Streptomyces coelicolor Phosphoglycerate mutase (SCO4470)

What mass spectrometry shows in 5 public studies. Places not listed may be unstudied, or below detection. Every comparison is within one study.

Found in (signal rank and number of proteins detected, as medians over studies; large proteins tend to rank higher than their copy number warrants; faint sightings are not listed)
- cultured cells — rank 810 of 1900 (4 studies, 600 to 980)

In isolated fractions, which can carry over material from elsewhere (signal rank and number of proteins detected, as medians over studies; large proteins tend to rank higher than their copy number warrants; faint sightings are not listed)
- cultured cells, 70S ribosome fraction — rank 72 of 390 (1 study)

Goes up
- tetracycline (0.25 µg/ml, 2 h) vs untreated, in wild type, in 70S ribosome fractions from wild-type Streptomyces coelicolor A3(2) cells: 1.6x (n=4)

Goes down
- 65 h vs 33 h after inoculation (after vs before phosphate depletion), in mycelium of Streptomyces coelicolor M1152 from batch fermentations: 1.8x (n=3)